Title: ARL3 (ADP-ribosylation factor-like protein 3), Bos taurus [Q2TBW6]

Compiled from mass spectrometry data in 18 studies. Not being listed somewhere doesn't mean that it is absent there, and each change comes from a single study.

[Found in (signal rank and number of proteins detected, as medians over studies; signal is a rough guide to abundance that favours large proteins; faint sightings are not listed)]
anterior pituitary  rank 520 of 3800 (1 study)
vitreous humor  rank 370 of 1200 (1 study)
testis  rank 860 of 4400 (1 study)
granulosa cells  rank 1100 of 4100 (1 study)
myoblasts  rank 1300 of 4800 (1 study)
arcuate nucleus  rank 1300 of 4300 (1 study)
kidney  rank 1600 of 5200 (1 study)
MDBK cells  rank 1200 of 3100 (1 study)
cumulus cells  rank 1100 of 2100 (1 study)
MDBK cells (Bos taurus with Caprine alphaherpesvirus 1)  rank 1300 of 3100 (1 study)
rumen epithelium  rank 1300 of 3000 (1 study)
endometrial epithelial cells  rank 1000 of 1700 (1 study)
corpus luteum  rank 1100 of 1700 (1 study)
sperm  rank 1400 of 2500 (1 study)
submandibular gland  rank 1800 of 3100 (1 study)
soft palate epithelial cells (Bos taurus with Foot-and-mouth disease virus)  rank 1600 of 2400 (1 study)

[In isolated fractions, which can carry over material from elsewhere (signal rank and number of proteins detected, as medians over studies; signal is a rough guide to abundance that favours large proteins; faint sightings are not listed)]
vitreous humor, extracellular vesicles  rank 81 of 970 (1 study)
lens cortex, insoluble fraction  rank 170 of 1200 (1 study)
oviduct, decellularized extracellular matrix  rank 300 of 2500 (1 study)
rod outer segments, membranes  rank 330 of 2900 (1 study)
lens cortex, soluble fraction  rank 190 of 710 (1 study)
ovarian cortex, decellularized extracellular matrix  rank 320 of 1900 (1 study)
ovarian medulla, decellularized extracellular matrix  rank 430 of 2200 (1 study)

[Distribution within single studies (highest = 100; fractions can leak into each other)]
oviduct decellularized extracellular matrix 100, ovarian cortex decellularized extracellular matrix 93, ovarian medulla decellularized extracellular matrix 59, endometrium decellularized extracellular matrix 39

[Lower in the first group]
conventional differentiation medium vs undifferentiated myoblasts in myoblast medium — primary bovine myoblast lines derived from skeletal muscle and expanded in culture — 1.5x (n=2)

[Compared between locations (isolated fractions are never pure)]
endometrium vs oviduct — Bos taurus decellularized extracellular matrix — 2.5x lower (n=10)
outer cortex region 2 vs inner cortex — insoluble fraction of lens cortex fiber cells from bovine lenses — 1.7x lower (n=4)